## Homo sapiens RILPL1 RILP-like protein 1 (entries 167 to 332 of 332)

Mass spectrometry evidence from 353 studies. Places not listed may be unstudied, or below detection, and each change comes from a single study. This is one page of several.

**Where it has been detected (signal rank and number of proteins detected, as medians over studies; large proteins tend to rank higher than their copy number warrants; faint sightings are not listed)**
  cerebral cortex: #3700 of 5600 (3 studies, 3600 to 3800)
  GAMG cells: #4100 of 7000 (2 studies, 4000 to 4200)
  HCT116 cells: #4200 of 7400 (7 studies, 2100 to 6900)
  cholangiocytes: #4300 of 7500 (1 study)
  bronchial epithelial cells (Homo sapiens with Severe acute respiratory syndrome coronavirus 2): #3600 of 5400 (1 study)
  bronchial epithelial cells (Homo sapiens with Severe acute respiratory syndrome-related coronavirus): #3700 of 5400 (1 study)
  LGG275 astrocytoma cells: #3600 of 5300 (1 study)
  MCF7 cells: #4300 of 7300 (8 studies, middle half 2900 to 4500)
  IMR-90 cells: #4300 of 7500 (1 study)
  GSC456 glioblastoma stem cells: #4200 of 7000 (1 study)
  medulloblastoma tumor: #4600 of 8300 (1 study)
  HaCaT cells: #4800 of 9000 (2 studies, 4300 to 5200)
  iPSC-derived retinal pigment epithelium: #4400 of 7600 (1 study)
  A549 cells: #4400 of 7500 (11 studies, middle half 3600 to 4600)
  choroid plexus organoids: #4100 of 6300 (1 study)
  HMC3 cells: #4600 of 8200 (1 study)
  SCaBER cells: #3800 of 5400 (1 study)
  MDA-MB-231 cells: #4100 of 6400 (11 studies, middle half 3500 to 4300)
  pancreatic tumor: #4700 of 8200 (2 studies, 4600 to 4700)
  KM12SM cells: #4200 of 6700 (1 study)
  U2OS cells: #4500 of 7500 (4 studies, 4200 to 4800)
  RKO cells: #4400 of 7400 (1 study)
  HEK293T cells: #4500 of 7400 (10 studies, middle half 3600 to 5300)
  BLM cells: #4600 of 7700 (1 study)
  OVCAR-8 cells: #4300 of 6600 (1 study)
  HFFF-TERT fibroblasts (Homo sapiens with human cytomegalovirus): #4000 of 5800 (1 study)
  mammary xenograft tumor (Homo sapiens with Mus musculus): #4700 of 8100 (1 study)
  VL-17A cells: #4100 of 6100 (1 study)
  NCI-H1975 cells: #4700 of 7900 (1 study)
  thoracic aorta: #4400 of 6800 (1 study)
  telencephalic organoids: #4100 of 5900 (1 study)
  EA.hy926 cells: #4700 of 7900 (2 studies, 4600 to 4900)
  PANC-1 cells: #4700 of 7800 (3 studies, 4400 to 5200)
  MIA PaCa-2 cells: #4300 of 6500 (4 studies, 3100 to 5200)
  medulloblastoma: #4700 of 7700 (2 studies, 4500 to 4900)
  TIG-3 cells: #4400 of 6700 (1 study)
  microglia: #4700 of 7200 (1 study)
  iPSC-derived microglia: #4400 of 6500 (1 study)
  GP2d cells: #4600 of 6700 (1 study)
  DLD-1 cells: #5400 of 9300 (2 studies, 5300 to 5500)
  iPSC-derived endothelial cells: #4600 of 6700 (1 study)
  prostate cancer cells: #5500 of 9600 (1 study)
  Ewing sarcoma cells: #4800 of 7300 (1 study)
  A431 cells: #5100 of 7900 (1 study)
  BT-20 cells: #5200 of 8100 (1 study)
  SW480 cells: #5300 of 8500 (3 studies, 3700 to 5800)
  1321N1 cells: #6000 of 11000 (1 study)
  DAOY cells: #4900 of 7000 (1 study)
  HT-1080 cells: #5500 of 8900 (1 study)
  osteosarcoma cells: #4900 of 7100 (1 study)
  SK-MEL-28 cells: #6400 of 11000 (1 study)
  cultured cancer cells: #5600 of 8300 (1 study)
  Flp-In T-REx 293 cells: #5600 of 8300 (1 study)
  T-REx-293 cells: #5900 of 8900 (1 study)
  PSN1 cells: #5900 of 8900 (1 study)
  ovarian tumor: #6000 of 8900 (1 study)
  embryonic stem cells: #6100 of 9300 (2 studies, 5800 to 6500)
  KCNR cells: #6100 of 8700 (1 study)
  D283 Med cells: #6600 of 9600 (1 study)

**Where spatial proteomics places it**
  cytosol: Flp-In 293 cells, HEK293 cells, SGBS adipocytes, SGBS preadipocytes, iPSC-CMs, A549 cells

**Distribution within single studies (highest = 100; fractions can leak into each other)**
  autonomic ganglia cancer cell lines 100, pleura cancer cell lines 74, kidney cancer cell lines 58, soft tissue cancer cell lines 52, down to haematopoietic and lymphoid cancer cell lines 17
  BT-549 cells 100, HCC1569 cells 99, LCC2 cells 80, MCF7 cells 78, down to HCC70 cells 53
  foreskin fibroblasts 100, embryoid bodies 30, induced pluripotent stem cells 12
  foreskin fibroblasts 100, embryoid bodies 62, embryonic stem cells 32
  foreskin fibroblasts 100, embryoid bodies 44, embryonic stem cells 24
  SK-MEL-1 cells 100, A375 cells 53, G-361 cells 40, RPMI-7951 cells 31, down to SH-4 cells 17
  COG-LL-355h cells 100, HAL-01 cells 70, HPB-ALL cells 70, MOLT-14 cells 65, down to MHH-CALL-3 cells 10
  RPE1 cells 100, HCT116 cells 37, U2OS cells 29, HEK293T cells 29
  fractions of neural stem cells: cytosol 100, whole 84, nucleus 27
  fractions of MDA-MB-231 cells: motile vesicles 100, blebbisomes 73, large extracellular vesicles 68, small extracellular vesicles 42

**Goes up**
  22Rv1 prostate cancer cells vs benign RWPE-1 cells, both in MEM — human 22Rv1 prostate cancer cells vs human RWPE-1 benign prostate epithelial cells — 2.6× (n=3)
  gemcitabine (20 nM, 24 h) vs untreated — human A375 melanoma cells — 1.5× (n=3)
  NS1 G184R vs NS1 G184 virus (dsRNA-binding mutant, F103/M106 background) — human A549 cells — quantified only in dsRBD mutant FM G184R (n=6)
  doxycycline-induced EWSR1-FLI1 knockdown vs untreated — human A673 Ewing sarcoma cells with doxycycline-inducible EWSR1-FLI1 shRNA — 1.7× (n=3)
  SARS-CoV-2 infection (24 h) vs mock — human Calu-3 cells — 1.4× (n=3)
  day 43 vs day 0 of differentiation — human cerebral organoids derived from stem cells — 1.7× (n=4)
  day 70 vs day 0 of differentiation — human cerebral organoids derived from stem cells — 1.8× (n=4)
  day 120 vs day 0 of differentiation — human cerebral organoids derived from stem cells — 1.8× (n=4)
  covalent PIN1 inhibitor CL41 vs DMSO — cultured human cells — 1.3× (n=2)
  menadione vs untreated — human DU145 prostate cancer cells — 1.6× (n=4)
  embryoid bodies vs iPSCs — embryoid bodies differentiated from human hi12 iPSCs vs human hi12 induced pluripotent stem cells — 2.5× (n=3)
  embryoid body differentiation vs undifferentiated stem cells — embryoid bodies differentiated from human H9 embryonic stem cells vs human H9 embryonic stem cells — 1.9× (n=3)
  embryoid body differentiation vs undifferentiated stem cells — embryoid bodies differentiated from human HS980 embryonic stem cells vs human HS980 embryonic stem cells — 1.7× (n=3)
  chronic heat stress 39 °C for 4 days vs 37 °C, Hsp90α knockout — human HEK293T cells — 1.6× (n=3)
  chronic heat stress 39 °C for 4 days vs 37 °C, Hsp90β knockout — human HEK293T cells — 1.8× (n=3)
  AIFM1 knockout vs wild type — AIFM1 complex size-exclusion fractions (100-200 kDa) of lysates from human HEK293T cells — quantified only in AIFM1 KO (n=4)
  14 days on 2D polystyrene vs day 0 — CD34-positive hematopoietic stem cells from mobilized peripheral blood of healthy donors, expanded in vitro — 2.3× (n=4)
  14 days on 3D PDMS scaffolds vs day 0 — CD34-positive hematopoietic stem cells from mobilized peripheral blood of healthy donors, expanded in vitro — 3.6× (n=4)
  ionizing radiation-induced senescence vs proliferating cells — human hTERT RPE-1 retinal pigment epithelial cells — 1.9× (n=4)
  replicative senescent vs proliferative — NP-40-insoluble fraction of human IMR90 lung fibroblasts — 1.8× (n=4)
  replicative senescent vs proliferative, both ATP-supplemented — NP-40-insoluble fraction of human IMR90 lung fibroblasts — 1.8× (n=4)
  Inflachromene (5 days) vs untreated — proliferative early-passage human IMR90 lung fibroblasts — 1.6× (n=3)
  serum starvation (0.01% FBS, 1 day) vs complete medium — proliferative early-passage human IMR90 lung fibroblasts — 1.5× (n=3)
  induced hepatocytes vs iPSCs, both control — induced hepatocytes differentiated from human iPSCs in culture vs human induced pluripotent stem cells — 3.6× (n=5)
  Ngn2-induced neurons (18 days) vs hiPSCs — human hiPSC-derived Ngn2-induced neurons vs human hiPSCs — 8.1× (n=2)
  day 2 vs day 0 of neuronal differentiation — H9 human embryonic stem cells differentiating into induced neurons by NGN2 induction — 1.4× (n=2)
  day 4 vs day 0 of neuronal differentiation — H9 human embryonic stem cells differentiating into induced neurons by NGN2 induction — 2.1× (n=2)
  day 6 vs day 0 of neuronal differentiation — H9 human embryonic stem cells differentiating into induced neurons by NGN2 induction — 3× (n=2)
  day 8 vs day 0 of neuronal differentiation — H9 human embryonic stem cells differentiating into induced neurons by NGN2 induction — 3.6× (n=2); this study has 2 more such comparisons
  day 7 of neuronal induction vs undifferentiated iPSCs — human iPSC-derived cells carrying doxycycline-inducible NGN2, cultured feeder-free — 3.6× (n=3)
  day 14 of neuronal induction vs undifferentiated iPSCs — human iPSC-derived cells carrying doxycycline-inducible NGN2, cultured feeder-free — 5.5× (n=3)
  iPSC-derived endothelial cells (day 21) vs undifferentiated iPSCs — human iPSC-derived endothelial cells vs human induced pluripotent stem cells — 5.3× (n=3)
  day 17 of differentiation vs day 0 — human induced pluripotent stem cells differentiated into keratinocytes in culture — 2.8× (n=5)
  day 4 of differentiation vs day 0 iPSCs — human Ff-I01 iPSCs differentiated into hepatocyte-like cells in 2D culture — 1.6× (n=2)
  day 13 of differentiation vs day 0 iPSCs — human Ff-I01 iPSCs differentiated into hepatocyte-like cells in 2D culture — 1.5× (n=3)
  palbociclib (7 days) vs DMSO, in serum-containing medium — human MDA-MB-231 breast cancer cells — 1.5× (n=2)
  palbociclib (7 days) vs DMSO, serum-free medium for the last 24 h — human MDA-MB-231 breast cancer cells — 1.4× (n=3)
  PC3 prostate cancer cells vs benign RWPE-1 cells, both in MEM — human PC3 prostate cancer cells vs human RWPE-1 benign prostate epithelial cells — 1.9× (n=3)
  doxycycline-induced EWSR1-FLI1 knockdown vs untreated — human RD-ES Ewing sarcoma cells with doxycycline-inducible EWSR1-FLI1 shRNA — 1.7× (n=3)
  day 8 vs day 0 of neuronal induction, 2D culture — human ReNcell neural stem cells differentiated into neurons — 1.5× (n=2)
  day 18 vs day 0 of neuronal induction, 2D culture — human ReNcell neural stem cells differentiated into neurons — 1.6× (n=2)
  500 nM decitabine vs untreated — human SKOV3-IP1 ovarian cancer cells — quantified only in decitabine (n=3)
  4 days vs 0 min of differentiation — human pluripotent stem cells differentiating into cerebral organoids — 1.7× (n=4)
  8 days vs 0 min of differentiation — human pluripotent stem cells differentiating into cerebral organoids — 2.1× (n=4)
  etoposide-resistant WERI-ETOR vs parental WERI-RB1 — human WERI-RB1 retinoblastoma cells — 1.8× (n=5)

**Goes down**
  CR-1-31-B (10 nM, 36 h) vs DMSO — human A375 melanoma cells — 2.6× (n=4)
  BRAF-inhibitor-resistant A375R vs parental A375, both DMSO-treated — BRAF-inhibitor-resistant human A375R melanoma cells selected with PLX4032 vs human A375 melanoma cells — 1.7× (n=4)
  DZNep vs vehicle, SARS-CoV-2 infected — human A549-ACE2 cells — quantified only in SARS-CoV-2 vehicle (n=4)
  STIL vs FOXJ1-negative epithelium — laser-microdissected epithelial cells from human fallopian tube lesions and high-grade serous carcinoma — 1.5× (n=8)
  invasive carcinoma vs FOXJ1-negative epithelium — laser-microdissected epithelial cells from human fallopian tube lesions and high-grade serous carcinoma — 2× (n=6)
  HK83 Δhcp vs wild-type HK83, both with A. actinomycetemcomitans JP2 — immortalized human gingival keratinocyte HGEK-16 cells — 3.5× (n=6)
  iPSC 201B7 vs parental dermal fibroblasts — human induced pluripotent stem cells 201B7 vs human dermal fibroblasts HDF1388 in culture — 4.2× (n=3)
  aneurysm tissue without thrombus vs control aorta — infrarenal abdominal aorta tissue from human adults — 1.6× (n=5)
  JC polyomavirus infection (day 28) vs mock infection — small extracellular vesicles from the supernatant of human iPSC-derived astrocytes — 2× (n=4)
  STARD7 shRNA knockdown vs control shRNA — human MCF7 breast cancer cells — 2× (n=3)
  actinomycin D (18 h) vs untreated — human MDA-MB-231 breast cancer cells — 1.7× (n=5)
  wild-type CXCR4 overexpression vs control — human MDA-MB-231 breast cancer cells — 2.9× (n=3)
  sotorasib (3 days) vs DMSO — human pancreatic ductal adenocarcinoma cells — 1.6× (n=3)
  sotorasib (5 days) vs DMSO — human pancreatic ductal adenocarcinoma cells — 1.8× (n=3)
  long-term zinc treatment vs untreated — human PC-3 prostate cancer cells — 2.2× (n=3)
  TBXT-inhibiting DARPin D4 vs control DARPin E3_5, both with non-targeting sgRNA — human UM-Chor1 chordoma cells expressing Cas9 — 1.6× (n=3)

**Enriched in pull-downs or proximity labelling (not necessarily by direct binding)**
  SETD1A IP vs IgG control IP — endogenous immunoprecipitations from human HEK293T cells — quantified only in SETD1A IP (n=3)

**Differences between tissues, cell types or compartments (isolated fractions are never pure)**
  anion exchange early peak vs protein extract — guanidine-HCl extracts of thoracic aortic aneurysm tissue from patients — 6.5× higher (n=3)
  anion exchange late peak vs early peak — guanidine-HCl extracts of thoracic aortic aneurysm tissue from patients — 7.1× lower (n=3)
  cancer-associated fibroblasts vs cancer cell lines — Homo sapiens — 2.4× higher (n=3)
  nucleus vs cytosol, resting cells — Homo sapiens CD4+ T cells — 3× lower (n=3)
  membrane/organelle fraction vs cytosol, resting cells — Homo sapiens CD4+ T cells — 2.3× lower (n=3)
  isolated cerebral vessels vs bulk cortical tissue — cortical brain tissue of healthy adult humans — 2.9× lower (n=4)
  fibroblasts vs iPSCs — Homo sapiens — 8.5× higher (n=3)
  foreskin fibroblasts vs H9 embryonic stem cells — Homo sapiens — 3.1× higher (n=3)
  foreskin fibroblasts vs HS980 embryonic stem cells — Homo sapiens — 3.7× higher (n=3)
  immortalized HCMEC/D3 cells vs primary HBMVEC — Homo sapiens — 1.8× lower (n=3)
  hepatic stellate cells vs hepatocytes — Homo sapiens — quantified only in Stellate cells (n=3)
  MoVes vs small EVs — extracellular vesicles from human MDA-MB-231 breast cancer cells — 2.5× higher (n=3)
  nucleus vs whole cell input — human neural stem cells — 2.8× lower (n=4)
  nucleus vs cytosol — human neural stem cells — 3.5× lower (n=4)

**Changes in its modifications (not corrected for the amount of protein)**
  K103 ubiquitylation (GlyGly on lysine) (Q5EBL4): atrial fibrillation vs sinus rhythm — left atrial appendage tissue of patients undergoing cardiac valve surgery — 1.6× lower (n=3)
  S259 phosphorylation (Q5EBL4): monkeypox virus infection (24 h) vs mock — human foreskin fibroblast HFF-1 cells — quantified only in MPXV 24 h (n=5)
  S346 phosphorylation (Q5EBL4): 2 µM rosiglitazone vs solvent control — differentiated human SGBS adipocytes at day 12 — quantified only in solvent (n=4)
  S346 phosphorylation (Q5EBL4): differentiated adipocytes (solvent) vs preadipocytes — differentiated human SGBS adipocytes at day 12 vs human SGBS preadipocytes — 5.9× higher (n=4)
  S346 phosphorylation (Q5EBL4): 8 days vs 0 min of differentiation — human pluripotent stem cells differentiating into cerebral organoids — 2× higher (n=4)
  S346 phosphorylation (Q5EBL4): 10 µM ALGERNON (72 h) vs untreated — human U251 glioblastoma cells — 1.8× higher (n=4)
  S358 phosphorylation (Q5EBL4): 10% serum (10 min) vs untreated — human HaCaT cells — 3.3× higher (n=4)
  S358 phosphorylation (Q5EBL4): 10% serum (10 min) vs untreated — human ML-1 cells — 2.3× higher (n=4)
  S358 phosphorylation (Q5EBL4): USP7 inhibitor (2 h) vs untreated — human retinal pigment epithelial cells — 1.7× higher (n=3)
  S358 phosphorylation (Q5EBL4): USP7 inhibitor (4 h) vs untreated — human retinal pigment epithelial cells — 2.5× higher (n=2)
  S358 phosphorylation (Q5EBL4): okadaic acid vs untreated — human retinal pigment epithelial cells — 2.2× higher (n=3)
  S361 phosphorylation (Q5EBL4): 10% serum (10 min) vs untreated — human cardiac myocytes (HCM) in culture — 6.4× higher (n=4)
  S361 phosphorylation (Q5EBL4): 10% serum (10 min) vs untreated — human ML-1 cells — 22× higher (n=4)
  S379 phosphorylation (Q5EBL4): 10% serum (10 min) vs untreated — human cardiac myocytes (HCM) in culture — 2× lower (n=4)
  T345 phosphorylation (Q5EBL4): MRTX1257 (24 h) vs DMSO — human MIA PaCa-2 pancreatic cancer cells — 1.4× lower (n=4)
  T345 phosphorylation (Q5EBL4): vvDD-IL2 vaccinia virus infection vs mock — human PANC-1 pancreatic carcinoma cells — 1.3× lower (n=4)
  T345 phosphorylation (Q5EBL4): DYRK1B-SFB overexpression (doxycycline, 36 h) vs DYRK1B control line — human RPE1 epithelial cells — 2.6× higher (n=2)
  T345 phosphorylation (Q5EBL4): differentiated adipocytes (solvent) vs preadipocytes — differentiated human SGBS adipocytes at day 12 vs human SGBS preadipocytes — 2× lower (n=4)
  T345 phosphorylation (Q5EBL4): 4 days vs 0 min of differentiation — human pluripotent stem cells differentiating into cerebral organoids — 2.2× higher (n=4)
  T345 phosphorylation (Q5EBL4): 8 days vs 0 min of differentiation — human pluripotent stem cells differentiating into cerebral organoids — 3.2× higher (n=4)